Title: Homo sapiens Zinc finger and BTB domain-containing protein 14 (ZBTB14)

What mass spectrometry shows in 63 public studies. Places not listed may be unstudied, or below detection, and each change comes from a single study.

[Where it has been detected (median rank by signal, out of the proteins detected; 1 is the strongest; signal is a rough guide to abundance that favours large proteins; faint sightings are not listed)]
- HBEC3-KT cells  rank 2500 of 4600 (1 study)
- neurons  rank 3100 of 5800 (1 study)
- double-positive cells  rank 3200 of 5800 (1 study)
- telencephalic organoids  rank 3400 of 5900 (1 study)
- SH-SY5Y cells  rank 4300 of 9400 (3 studies, 4200 to 6400)
- iPSC-derived neuronal cells  rank 4100 of 7600 (1 study)
- KBM-7 cells  rank 4200 of 7500 (1 study)
- HEK293T cells  rank 4300 of 7700 (2 studies, 3900 to 4700)
- SEM cells  rank 4500 of 8100 (1 study)
- embryonic stem cells  rank 4800 of 9300 (2 studies, 4200 to 5400)
- neural progenitor cells  rank 4100 of 6700 (2 studies, 3600 to 4600)
- KM12L4a cells  rank 3900 of 5600 (1 study)
- peripheral blood mononuclear cells  rank 4100 of 6300 (1 study)
- CD34+ hematopoietic stem/progenitor cells  rank 4400 of 7000 (1 study)
- D283 Med cells  rank 5100 of 9600 (1 study)
- Jurkat cells  rank 4800 of 7700 (1 study)
- MCF7 cells  rank 4500 of 6900 (1 study)
- Huh7 cells  rank 4600 of 6900 (1 study)
- iPSC-derived neural cells  rank 5100 of 8300 (1 study)
- NALM-6 cells  rank 5000 of 8100 (1 study)
- LM2 cells  rank 4800 of 7100 (1 study)
- Merkel cell carcinoma xenograft tumor (Homo sapiens with Mus musculus)  rank 5900 of 11000 (1 study)
- HEK293 cells  rank 5500 of 9300 (2 studies, 5200 to 5800)
- U2OS cells  rank 5000 of 7400 (1 study)
- MDA-MB-231 cells  rank 4900 of 7000 (1 study)
- OCI-Ly1 cells  rank 5200 of 7900 (1 study)
- U937 cells  rank 5000 of 7300 (1 study)
- MM.1S cells  rank 5400 of 8300 (1 study)
- MEL202 R625G-DEG cells  rank 5400 of 7900 (1 study)
- PSN1 cells  rank 5700 of 8900 (1 study)
- HFFF-TERT fibroblasts (Homo sapiens with Human betaherpesvirus 5)  rank 5400 of 7800 (1 study)
- mobilized peripheral blood CD34+ cells  rank 5700 of 8300 (1 study)
- NCI-H660 cells  rank 6100 of 9500 (1 study)
- A375 cells  rank 5900 of 9000 (1 study)
- HCT116 cells  rank 6200 of 9000 (1 study)
- embryoid bodies  rank 6600 of 9500 (1 study)
- induced pluripotent stem cells  rank 6600 of 9600 (1 study)
- iPSC-derived cardiomyocytes  rank 7100 of 11000 (1 study)
- LS180 cells  rank 7300 of 11000 (1 study)
- SK-MEL-28 cells  rank 7400 of 11000 (1 study)

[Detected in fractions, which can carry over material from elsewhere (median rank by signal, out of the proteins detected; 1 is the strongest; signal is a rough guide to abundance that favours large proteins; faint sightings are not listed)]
- neuroblastoma xenograft, plasma membrane  rank 840 of 4300 (1 study)
- MRC-5 cells, membranes  rank 780 of 2800 (1 study)

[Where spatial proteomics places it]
- nucleus  NCI-H1568 cells, NCI-H1975 cells, NCI-H2009 cells, NCI-H727 cells, HEK293 cells, iNeurons
- nucleosol  HCC827 cells, MCF7 cells, NCI-H322 cells

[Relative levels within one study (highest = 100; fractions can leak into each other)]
- fractions of neural stem cells: nucleus 100, whole 19, cytosol 13

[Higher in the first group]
- polychromatophilic stage vs late basophilic stage, in FACS-sorted erythroid cells from in vitro differentiation of human CD34+ hematopoietic stem and progenitor cells: 1.6× (n=4)
- day 3 of neuronal differentiation vs undifferentiated iPSCs, in human KOLF2.1J iPSCs differentiated into neurons in culture: 2× (n=5)
- large cell neuroendocrine carcinoma vs adenocarcinoma, in early-stage non-small cell lung cancer tumours: 1.4× (n=10)
- long-term estrogen-deprived (LTED) vs parental, both serum-starved and unstimulated, in human MCF7 breast cancer cells: 1.6× (n=3)
- long-term estrogen deprivation vs parental regular medium, in human MCF7 breast cancer cells: 1.7× (n=3)
- VZV infection (22 h) vs uninfected, in human SK-N-BE2 neuroblastoma cells: 1.8× (n=4)

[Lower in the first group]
- bleomycin (60 ug/mL, 72 h) vs DMSO control, in human A549 lung adenocarcinoma cells: 1.8× (n=5)
- EBV infection (2 days) vs uninfected, in primary B cells isolated from human peripheral blood and cultured: 1.9× (n=3)
- EBV infection (4 days) vs uninfected, in primary B cells isolated from human peripheral blood and cultured: 2.8× (n=3)
- EBV infection (7 days) vs uninfected, in primary B cells isolated from human peripheral blood and cultured: 2.9× (n=3)
- EBV infection (14 days) vs uninfected, in primary B cells isolated from human peripheral blood and cultured: 3.1× (n=3)
- EBV infection (28 days) vs uninfected, in primary B cells isolated from human peripheral blood and cultured: 2.8× (n=3)
- covalent PIN1 inhibitor CL41 vs DMSO, in cultured human cells: 1.3× (n=2)
- BRG1 knockout after 8 months vs early time point, in human HCT116 colorectal cancer cells: 1.4× (n=2)
- MG132 vs DMSO in cysteine-free medium, in human HEK293T cells: 1.6× (n=4)
- serum starvation (0.01% FBS, 1 day) vs complete medium, in proliferative early-passage human IMR90 lung fibroblasts: quantified only in untreated (n=3)
- doxycycline-induced CDS2 knockout vs DMSO vehicle, in human OMM2.5 uveal melanoma cells expressing Cas9 with a doxycycline-inducible CDS2 sgRNA: 1.3× (n=3)
- RMC-7977 (168 h) vs DMSO, in human PANC-1 pancreatic cancer cells: 1.6× (n=3)
- 5 uM brequinar (24 h) vs DMSO, in human PaTu-8988T pancreatic cancer cells: 1.4× (n=3)
- differentiation for 10 days vs undifferentiated, wild type, in human SH-SY5Y neuroblastoma cells: 1.6× (n=3)
- reconditioning with whole blood vs decellularized, in tissue-engineered human veins: 2× (n=15)

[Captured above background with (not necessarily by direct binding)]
- 1 µM EdU vs no EdU, in EdU-labelled chromatin pull-downs from human cultured cells: quantified only in 1 µM EdU (n=3)
- C/EBPα p42-BirA vs BirA alone, in neutravidin pull-downs of biotinylated proteins from human NB4 cells expressing BirA ligase: 2.9× (n=8)
- C/EBPα p30-BirA vs BirA alone, in neutravidin pull-downs of biotinylated proteins from human NB4 cells expressing BirA ligase: 3.9× (n=4)

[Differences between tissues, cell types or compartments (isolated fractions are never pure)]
- nucleus vs cytosol, resting cells, in Homo sapiens CD4+ T cells: 10× higher (n=3)
- nucleus vs whole cell input, in human neural stem cells: 4.9× higher (n=4)
- nucleus vs cytosol, in human neural stem cells: 7.7× higher (n=4)

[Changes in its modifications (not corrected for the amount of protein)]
- S132 phosphorylation (O43829): 4 days vs 0 min of differentiation, in human pluripotent stem cells differentiating into cerebral organoids: 1.5× higher (n=4)
- S132 phosphorylation (O43829): 8 days vs 0 min of differentiation, in human pluripotent stem cells differentiating into cerebral organoids: 1.8× higher (n=4)
- S190 phosphorylation (O43829): 4 days vs 0 min of differentiation, in human pluripotent stem cells differentiating into cerebral organoids: 2× higher (n=4)
- S190 phosphorylation (O43829): 8 days vs 0 min of differentiation, in human pluripotent stem cells differentiating into cerebral organoids: 1.8× higher (n=4)
- T235 phosphorylation (O43829): 10% serum (10 min) vs untreated, in human cardiac myocytes (HCM) in culture: 1.7× lower (n=4)
- T235 phosphorylation (O43829): 4 days vs 0 min of differentiation, in human pluripotent stem cells differentiating into cerebral organoids: 1.5× higher (n=4)
- T235 phosphorylation (O43829): 8 days vs 0 min of differentiation, in human pluripotent stem cells differentiating into cerebral organoids: 1.8× higher (n=4)
- T253 phosphorylation (O43829): 10% serum (10 min) vs untreated, in human BT-474 cells: 7.8× higher (n=4)
- T253 phosphorylation (O43829): 10% serum (10 min) vs untreated, in human cardiac myocytes (HCM) in culture: 13× higher (n=4)
- T253 phosphorylation (O43829): 10% serum (10 min) vs untreated, in human DLD-1 cells: 37× higher (n=4)
- T253 phosphorylation (O43829): 10% serum (10 min) vs untreated, in human HaCaT cells: 7.6× higher (n=4)
- T253 phosphorylation (O43829): 10% serum (10 min) vs untreated, in human ML-1 cells: 3.3× higher (n=4)
- T300 phosphorylation (O43829): 30 min anti-IgM stimulation vs unstimulated, both with DMSO solvent, in human BL-2 Burkitt lymphoma cells: 6.2× lower (n=2)